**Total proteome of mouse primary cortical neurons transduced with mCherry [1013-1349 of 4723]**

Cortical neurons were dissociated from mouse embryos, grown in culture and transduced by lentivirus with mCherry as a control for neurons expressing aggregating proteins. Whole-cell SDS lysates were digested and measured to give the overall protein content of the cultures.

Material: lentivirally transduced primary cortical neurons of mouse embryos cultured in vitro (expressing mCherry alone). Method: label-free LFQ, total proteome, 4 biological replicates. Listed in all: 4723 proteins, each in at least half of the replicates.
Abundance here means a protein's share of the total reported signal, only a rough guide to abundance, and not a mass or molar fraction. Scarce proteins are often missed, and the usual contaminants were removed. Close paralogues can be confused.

Snrpd1: 170 ppm; Dek: 170 ppm; Adnp: 170 ppm; Usp14: 170 ppm; Smchd1: 170 ppm; Shmt1: 170 ppm; Ndrg3: 170 ppm; Uchl3/Uchl4: 170 ppm; Ppp1cb: 170 ppm; Nmt2: 170 ppm; Atp2b2: 170 ppm; Mta2: 170 ppm; Iqsec1: 170 ppm; Sae1: 170 ppm; Eif2s2: 170 ppm; Atp5f1d: 170 ppm; Ube2m: 170 ppm; Get3: 170 ppm; Rplp1: 170 ppm; Letm1: 170 ppm; Abi1: 160 ppm; Prpf6: 160 ppm; Ndufb4: 160 ppm.
Glyr1: 160 ppm; Inpp4a: 160 ppm; Cyc1: 160 ppm; Cndp2: 160 ppm; Cfl2: 160 ppm; Rbm25: 160 ppm; Psma4: 160 ppm; Sacm1l: 160 ppm; Sarm1: 160 ppm; Psma7: 160 ppm; Drg2: 160 ppm; Cope: 160 ppm; Nsun2: 160 ppm; Gnaz: 160 ppm; Smc1a: 160 ppm; Slit3: 160 ppm; Aldh6a1: 160 ppm; Dnajc6: 160 ppm; Gnai1: 160 ppm; Tenm2: 160 ppm; Gfap: 160 ppm; Lrpap1: 160 ppm; Esd: 160 ppm.
Mapk8ip3: 160 ppm; Skp1: 160 ppm; Fabp3: 160 ppm; Nptn: 160 ppm; Rps29: 160 ppm; Dazap1: 160 ppm; Snrpb/Snrpn: 160 ppm; Paics: 160 ppm; Baiap2: 160 ppm; Rbfox2: 160 ppm; G6pdx: 160 ppm; Ncald: 160 ppm; Cul2: 160 ppm; Mapre3: 160 ppm; Luc7l2: 160 ppm; Dlg2: 160 ppm; Myo1b: 160 ppm; Fbxo3: 160 ppm; Itpa: 160 ppm; Acad9: 160 ppm; Mat2a: 160 ppm; Nans: 160 ppm; Ppp1r12a: 160 ppm.
Polr2b: 160 ppm; Ogdhl: 160 ppm; Dhx57: 150 ppm; Hook3: 150 ppm; Dkc1: 150 ppm; Arl3: 150 ppm; Armc6: 150 ppm; Mtpn: 150 ppm; Exoc4: 150 ppm; Ubap2l: 150 ppm; Ndrg1: 150 ppm; Snap47: 150 ppm; Hcfc1: 150 ppm; Grk2: 150 ppm; Dnm2: 150 ppm; Mapk8: 150 ppm; Ube3a: 150 ppm; Edil3: 150 ppm; Chmp4b: 150 ppm; Mpc2: 150 ppm; Hmgb2: 150 ppm; Capn2: 150 ppm; Fkbp1a: 150 ppm.
Aimp1: 150 ppm; Sf3b2: 150 ppm; G3bp1: 150 ppm; Kif3a: 150 ppm; Dnajc7: 150 ppm; Aplp2: 150 ppm; Mrps22: 150 ppm; Tln2: 150 ppm; Snrnp40: 150 ppm; Bub3: 150 ppm; Septin9: 150 ppm; Pds5b: 140 ppm; Naxd: 140 ppm; Chd3: 140 ppm; Hgs: 140 ppm; Cars1: 140 ppm; Calb1: 140 ppm; Ppp1r7: 140 ppm; Sfrp1: 140 ppm; Mecp2: 140 ppm; Wdr6: 140 ppm; Ank3: 140 ppm; Smc3: 140 ppm.
Camsap3: 140 ppm; Prkar2a: 140 ppm; Csnk1a1: 140 ppm; Mcm7: 140 ppm; Nomo1: 140 ppm; Purg: 140 ppm; Dctn3: 140 ppm; Fam120c: 140 ppm; Shtn1: 140 ppm; Slc12a5: 140 ppm; App: 140 ppm; Sv2a: 140 ppm; Scp2: 140 ppm; Plppr4: 140 ppm; Atp5pf: 140 ppm; Mcm6: 140 ppm; Luc7l3: 140 ppm; Celf1: 140 ppm; Poldip3: 140 ppm; Txnl1: 140 ppm; Sdc3: 140 ppm; Ccar1: 140 ppm; Nmral1: 140 ppm.
Srpk2: 140 ppm; Ftl1: 140 ppm; Prkaca: 140 ppm; Cops2: 140 ppm; Tp53bp1: 140 ppm; Slc1a2: 140 ppm; Prdx3: 140 ppm; Tbl3: 140 ppm; Supt5h: 140 ppm; Sncb: 140 ppm; Mrpl12: 140 ppm; Rab6b: 140 ppm; Eif4e: 140 ppm; Vamp2/Vamp3: 140 ppm; Mtor: 140 ppm; Map7d1: 140 ppm; Coro1b: 140 ppm; Flna: 140 ppm; Cul3: 130 ppm; Papss1: 130 ppm; Cbx5: 130 ppm; Cox6a1: 130 ppm; Psd: 130 ppm.
Mapk3: 130 ppm; Xpo5: 130 ppm; Plppr3: 130 ppm; Slc27a4: 130 ppm; Rab8a: 130 ppm; Fubp1: 130 ppm; Map1s: 130 ppm; Myl6b: 130 ppm; Rnps1: 130 ppm; Ndufab1: 130 ppm; RO60: 130 ppm; Chtop: 130 ppm; Camsap1: 130 ppm; Nup205: 130 ppm; Aldh1l2: 130 ppm; Relch: 130 ppm; Snx27: 130 ppm; Tmeff1: 130 ppm; Uqcrb: 130 ppm; Nudc: 130 ppm; Prpf40a: 130 ppm; Afg3l2: 130 ppm; Ube2i: 130 ppm.
Stx12: 130 ppm; Prdx4: 130 ppm; Atp9a: 130 ppm; Emc1: 130 ppm; Nln: 130 ppm; Prkcb: 130 ppm; Pcna: 130 ppm; Xpnpep1: 130 ppm; Acot9/Acot10: 130 ppm; Glo1: 130 ppm; Atxn2: 130 ppm; Gmfb: 130 ppm; Eif3h: 130 ppm; Osbpl8: 130 ppm; Nutf2: 130 ppm; Puf60: 130 ppm; Sipa1l1: 130 ppm; Igf2bp1: 130 ppm; Idi1: 130 ppm; Igf2bp3: 130 ppm; Dnase1: 130 ppm; Appl1: 130 ppm; Prpsap2: 130 ppm.
Apex1: 130 ppm; Atp6v1f: 130 ppm; Qdpr: 130 ppm; Rsl1d1: 130 ppm; Cul5: 120 ppm; Apc: 120 ppm; Mcu: 120 ppm; Psma2: 120 ppm; Atp5mf: 120 ppm; Fsd1l: 120 ppm; Madd: 120 ppm; Erp44: 120 ppm; Pcmt1: 120 ppm; Acsbg1: 120 ppm; Serpinh1: 120 ppm; Gapvd1: 120 ppm; Nsfl1c: 120 ppm; Slirp: 120 ppm; Ppp2r5e: 120 ppm; Grb2: 120 ppm; Ccdc47: 120 ppm; Kctd12: 120 ppm; Etf1: 120 ppm.
Dock3: 120 ppm; Plec: 120 ppm; Prkar1b: 120 ppm; Dctn4: 120 ppm; F6QH50: 120 ppm; Sgta: 120 ppm; Abcf2: 120 ppm; Ankfy1: 120 ppm; Dync1i1: 120 ppm; Psmb1: 120 ppm; Atp8a1: 120 ppm; Afap1: 120 ppm; Rras2: 120 ppm; Pura: 120 ppm; Septin6: 120 ppm; Ly6h: 120 ppm; Hprt1: 120 ppm; Anp32b: 120 ppm; Thop1: 120 ppm; Zfr: 120 ppm; Ppp5c: 120 ppm; Ide: 120 ppm; H1f10: 120 ppm.
Ddx19a: 120 ppm; Flot2: 120 ppm; Mark2: 120 ppm; Nudt11/Nudt10: 120 ppm; Adprh: 120 ppm; Taok2: 120 ppm; Gfpt1: 120 ppm; Arglu1: 120 ppm; Pin1: 120 ppm; Ecpas: 120 ppm; Cdc5l: 120 ppm; Aak1: 120 ppm; Nedd4l: 120 ppm; Ubqln2: 120 ppm; Glg1: 120 ppm; Nasp: 120 ppm; Pacsin1: 120 ppm; Ppme1: 110 ppm; Naca: 110 ppm; Syngr3: 110 ppm; Atp2b4: 110 ppm; Phpt1: 110 ppm; Evi5l: 110 ppm.
Rrm1: 110 ppm; Rhob: 110 ppm; Kalrn: 110 ppm; Lmna: 110 ppm; Csnk1e: 110 ppm; Ndufs7: 110 ppm; Tmed10: 110 ppm; Cyrib: 110 ppm; Eif4h: 110 ppm; Ndufa13: 110 ppm; Pcca: 110 ppm; Frmd4a: 110 ppm; Hip1: 110 ppm; Sltm: 110 ppm; Actr10: 110 ppm; Pygl: 110 ppm; Psmb7: 110 ppm; Atp1b2: 110 ppm; Rims1: 110 ppm; Eps15l1: 110 ppm; Ephx1: 110 ppm; Timm50: 110 ppm; Sap18: 110 ppm.
Ylpm1: 110 ppm; Snu13: 110 ppm; Dynlrb1: 110 ppm; Tanc2: 110 ppm; Cul1: 110 ppm; Dync1i2: 110 ppm; Dynlt1: 110 ppm; Naa35: 110 ppm; Top2a: 110 ppm; Ddost: 110 ppm; Exoc3: 110 ppm; Nipsnap2: 110 ppm; Mrps9: 110 ppm; Ago2: 110 ppm; Sgpl1: 110 ppm; Flii: 110 ppm; Nfix: 110 ppm; Fads2: 110 ppm; Gas7: 110 ppm; Cadm3: 110 ppm; Tbcd: 110 ppm; Sphkap: 110 ppm; Pycr2: 110 ppm.
Sumo2: 110 ppm; Ube4b: 110 ppm; Htra1: 110 ppm; Stub1: 110 ppm; Tra2a: 110 ppm; Ptcd3: 110 ppm; Arpc5: 110 ppm; Clip1: 110 ppm; Camk4: 110 ppm; Znf638: 110 ppm; Rasgrp2: 110 ppm; Carm1: 110 ppm; Metap1: 110 ppm; Eif2b4: 110 ppm; Clu: 110 ppm.